== Gnpda Glucosamine-6-phosphate deaminase, Drosophila melanogaster ==

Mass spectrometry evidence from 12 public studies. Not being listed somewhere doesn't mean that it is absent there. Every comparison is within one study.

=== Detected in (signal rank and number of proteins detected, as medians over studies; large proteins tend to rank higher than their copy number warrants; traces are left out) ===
  prepupa — rank 530 of 6900 (1 study)
  testis — rank 1200 of 5700 (1 study)
  larva — rank 1100 of 5100 (2 studies, 1000 to 1300)
  head — rank 1200 of 5300 (3 studies, 1100 to 1300)
  whole body — rank 1100 of 3100 (3 studies, 34 to 1200)
  midgut — rank 1400 of 2400 (1 study)
  flight muscle — rank 1500 of 2200 (1 study)
  S2R+ cells — rank 2700 of 4200 (1 study)

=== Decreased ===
  fat body of third instar Drosophila melanogaster larvae | POLγ exonuclease-deficient mtDNA mutator vs tamas wild-type control | 1.7x (n=4)
  wing imaginal discs of third-instar larvae of Drosophila melanogaster | RpS3 heterozygous mutant vs wild type | 1.8x (n=3)